Title: Proteins co-immunoprecipitating with nuclear poly(A)-binding protein PABPN1 from human cultured cells, compared with an anti-Myc control

PABPN1 is the nuclear poly(A)-binding protein. It coats newly made poly(A) tails and helps control their length during mRNA processing. Here it was immunoprecipitated from lysates of human cultured cells treated with RNase A, so that partners bridged only by RNA would be lost. The precipitates were compared with those from an irrelevant anti-Myc antibody.

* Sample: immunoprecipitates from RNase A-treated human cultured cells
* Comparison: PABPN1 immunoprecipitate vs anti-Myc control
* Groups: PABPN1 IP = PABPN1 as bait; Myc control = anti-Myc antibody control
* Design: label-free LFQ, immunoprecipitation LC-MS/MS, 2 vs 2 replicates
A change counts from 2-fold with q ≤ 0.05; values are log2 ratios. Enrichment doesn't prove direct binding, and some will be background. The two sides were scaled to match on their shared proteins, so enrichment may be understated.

Of 255 proteins compared, 28 were enriched.

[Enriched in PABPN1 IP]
NONO: +6.6, q=0.02; SFPQ: +6.3, q=0.02; RPS2: +4.4, q=0.02; RPS3: +4.4, q=0.02; FXR2: +3.8, q=0.05; RPS15A: +3.6, q=0.03; RPS12: +3.6, q=0.05; RPL9: +3.6, q=0.03; RPS18: +3.6, q=0.05; RPLP0/RPLP0P6: +3.5, q=0.05; RPS13: +3.2, q=0.04; RPS19: +2.9, q=0.05; RPS16: +2.9, q=0.05; RPS4X: +2.8, q=0.04; RPS3A: +2.7, q=0.05; RPS25: +2.7, q=0.05; RPS29: +2.7, q=0.05; RPL30: +2.7, q=0.05; RPL21: +2.6, q=0.05; RPL28: +2.6, q=0.05; RPS20: +2.6, q=0.05; RPS14: +2.5, q=0.05; RPS11: +2.5, q=0.05; RPL13A: +2.4, q=0.05.
HNRNPC: +2.4, q=0.05; RPS6: +2.3, q=0.05; RPS8: +2.2, q=0.05.

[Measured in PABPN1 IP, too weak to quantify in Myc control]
PABPN1: 2/2 replicates.

The bait itself was detected in the PABPN1 precipitate but not in the Myc control. The paraspeckle proteins NONO and SFPQ are strongly enriched alongside HNRNPC and FXR2, which fits a nuclear RNA-processing partner. Many small- and large-subunit ribosomal proteins are also enriched; these are frequent background binders in immunoprecipitations and should be read with caution.